# Dmel\CG10184 – LD34157p, Drosophila melanogaster

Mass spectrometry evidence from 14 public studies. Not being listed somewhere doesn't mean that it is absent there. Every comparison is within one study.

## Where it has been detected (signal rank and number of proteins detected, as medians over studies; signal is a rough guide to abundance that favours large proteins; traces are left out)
* testis	rank 760 of 5700 (1 study)
* prepupa	rank 900 of 6900 (1 study)
* flight muscle	rank 690 of 2200 (1 study)
* head	rank 1200 of 5300 (3 studies, 710 to 1600)
* male accessory gland	rank 680 of 1500 (1 study)
* larva	rank 1300 of 5100 (2 studies, 1000 to 1500)
* midgut	rank 980 of 2400 (1 study)
* embryo	rank 1000 of 1600 (1 study)
* S2R+ cells	rank 2300 of 4200 (1 study)

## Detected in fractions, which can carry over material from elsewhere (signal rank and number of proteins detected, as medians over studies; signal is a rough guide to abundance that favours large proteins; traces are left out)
* L2-4 cells, cytoplasm	rank 250 of 3300 (1 study)
* L2-4 cells, membranes	rank 450 of 3900 (1 study)
* L2-4 cells, chromatin	rank 480 of 3400 (1 study)
* L2-4 cells, soluble nuclear extract	rank 610 of 3800 (1 study)

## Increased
* whole third instar Drosophila melanogaster larvae | heterozygous atg2 mutation vs mtDNA mutator alone | 3x (n=4)
* whole third instar Drosophila melanogaster larvae | heterozygous dilp1 mutation vs mtDNA mutator alone | 3x (n=4)
* whole third instar Drosophila melanogaster larvae | heterozygous tim14 mutation vs mtDNA mutator alone | 2.2x (n=4)

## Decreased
* fat body of third instar Drosophila melanogaster larvae | POLγ exonuclease-deficient mtDNA mutator vs tamas wild-type control | 2x (n=4)
* whole third instar Drosophila melanogaster larvae | POLγ exonuclease-deficient mtDNA mutator vs tamas wild-type control | 2.2x (n=4)
* midguts of w1118 Drosophila melanogaster animals | 0 h RPF vs -4 h RPF | 1.8x (n=4)

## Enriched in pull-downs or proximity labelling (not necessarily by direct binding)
* NeutrAvidin pull-downs of biotinylated proteins from fat body of Drosophila melanogaster larvae 6 h after wing imaginal disc ablation | Golgi Mgat2-TurboID vs cytosolic V5-TurboID labeling | 2.5x (n=3)
* NeutrAvidin pull-downs of biotinylated proteins from fat body of Drosophila melanogaster larvae 6 h after wing imaginal disc ablation | ER BirA*G3-ER vs cytosolic V5-TurboID labeling | 2.8x (n=3)
* NeutrAvidin pull-downs of biotinylated proteins from fat body of Drosophila melanogaster larvae 0 h after wing imaginal disc ablation | Golgi Mgat2-TurboID vs cytosolic V5-TurboID labeling | 2.5x (n=3)
* NeutrAvidin pull-downs of biotinylated proteins from fat body of Drosophila melanogaster larvae 0 h after wing imaginal disc ablation | ER BirA*G3-ER vs cytosolic V5-TurboID labeling | 3.4x (n=3)

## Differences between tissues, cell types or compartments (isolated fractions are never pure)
* Drosophila melanogaster | jump muscle vs flight muscle | 1.6x lower (n=2)